## SIN3-HDAC complex-associated factor (Sinhcaf) in Mus musculus

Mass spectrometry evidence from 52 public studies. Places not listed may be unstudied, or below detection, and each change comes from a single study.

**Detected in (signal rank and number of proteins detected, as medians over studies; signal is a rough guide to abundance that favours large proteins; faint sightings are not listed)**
- retinal progenitor cells  rank 1700 of 4700 (1 study)
- neural stem cells  rank 2300 of 6000 (2 studies, 1200 to 3400)
- embryonic stem cells  rank 2700 of 5700 (16 studies, middle half 2200 to 3100)
- pluripotent stem cells  rank 3100 of 7000 (1 study)
- posterior presomitic mesoderm  rank 3300 of 7400 (1 study)
- anterior presomitic mesoderm  rank 3400 of 7500 (1 study)
- somites  rank 3500 of 7500 (1 study)
- gastruloids  rank 2900 of 5000 (1 study)
- hematopoietic progenitor cells  rank 3600 of 6600 (1 study)
- CGR8 cells  rank 3500 of 6000 (1 study)
- head  rank 3400 of 5800 (1 study)
- embryo  rank 3500 of 5700 (1 study)
- CD4+ T cells  rank 3700 of 6100 (1 study)
- ML-1 cells  rank 4000 of 7000 (1 study)
- embryonic fibroblasts  rank 4100 of 7200 (2 studies, 2000 to 6200)
- kidney  rank 4200 of 6800 (1 study)
- B cells  rank 4400 of 7500 (1 study)
- CD8+ T cells  rank 4200 of 6800 (1 study)
- cytotoxic T cells  rank 4100 of 6600 (1 study)
- embryo head  rank 4500 of 7400 (1 study)
- blood progenitor cells  rank 4900 of 8300 (1 study)
- spinal cord stem cell cultures  rank 4700 of 7700 (1 study)
- T cells  rank 4500 of 6800 (2 studies, 3900 to 5100)
- lymph node T cells  rank 4900 of 7000 (1 study)
- hepatoma cells  rank 5600 of 8600 (1 study)

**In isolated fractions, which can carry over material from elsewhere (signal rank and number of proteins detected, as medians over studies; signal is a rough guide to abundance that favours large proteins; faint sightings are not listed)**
- embryonic stem cells, chromatin  rank 920 of 4200 (3 studies, 560 to 2400)
- embryonic stem cells, nuclear extract  rank 950 of 3800 (1 study)
- embryonic stem cells, nucleus  rank 1400 of 6700 (1 study)

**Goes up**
- primary B cells from mouse lymph nodes | MYCi361 vs untreated, both activated | 2.5× (n=3)
- mouse embryonic fibroblasts and early iPSC colonies during reprogramming with Yamanaka factors | CYLD-deficient vs wild-type, day 4 of reprogramming | 2.1× (n=3)
- mouse embryonic fibroblasts and early iPSC colonies during reprogramming with Yamanaka factors | day 3 vs day 0 of reprogramming, CYLD-deficient | 2.7× (n=3)
- mouse embryonic stem cells (E14TG2a) differentiated towards epiblast-like cells | 24 h of epiblast-like cell induction vs untreated | 1.6× (n=4)
- female 1.8 XX mouse embryonic stem cells | XO vs XX wild type | 1.9× (n=6)
- epiblast-like cells differentiated for 48 h from mouse J1 embryonic stem cells vs naive mouse J1 embryonic stem cells cultured in 2i/LIF | epiblast-like cells (48 h differentiation) vs naive embryonic stem cells, both wild type | 1.6× (n=3)

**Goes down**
- primary B cells from mouse lymph nodes | activated vs naive | 2.5× (n=3)
- B cells purified from lymph nodes of adult C57BL/6 mice | anti-CD40 + IL-4 (40 h) vs naive | 1.7× (n=3)
- subcellular fractions of mouse Ba/F3 cells expressing FLT3-ITD in the juxtamembrane domain | midostaurin (100 nM, 24 h) vs untreated | 2.7× (n=4)
- CD8 T cells sorted from lymph nodes of P14 TCR-transgenic mice after in vitro peptide stimulation | PD184352 (2 uM) vs no inhibitor, both GP33-stimulated for 24 h | 2.4× (n=3)
- in vitro activated cytotoxic T lymphocytes from mouse, maintained in IL-2 | cycloheximide vs none, during 4.5 h anti-CD3 restimulation, wild type | 3.2× (n=4)
- in vitro activated cytotoxic T lymphocytes from mouse, maintained in IL-2 | cycloheximide vs none, during 4.5 h anti-CD3 restimulation, Usp30 knockout | 2.9× (n=4)
- mouse embryonic fibroblasts with wild-type eIF2α (S/S) | 200 nM halofuginone (5 h) vs untreated, in eIF2α S/S cells | 1.4× (n=2)
- mouse embryonic fibroblasts with non-phosphorylatable eIF2α (S51A, A/A) | 200 nM halofuginone (5 h) vs untreated, in eIF2α A/A cells | 1.3× (n=2)
- MutuDC dendritic cell line from mouse | CpG vs mock | 1.6× (n=3)

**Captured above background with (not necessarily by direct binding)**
- anti-HA pull-downs from mouse B3 pre-B cells | HA-IKZF1 wild-type pull-down vs control cells pull-down | quantified only in IKZF1 wild type (n=3)
- anti-TET1 ChIP-MS pull-downs from mouse embryonic stem cells grown in serum plus LIF | TET1 pull-down from wild-type cells vs Tet1 knockout cells | quantified only in wild type (n=3)
- anti-FLAG pull-downs from Hdac1/2 double-knockout mouse embryonic stem cells | wild-type HDAC1-Flag pull-down vs no-rescue control pull-down | quantified only in HDAC1 WT (n=4)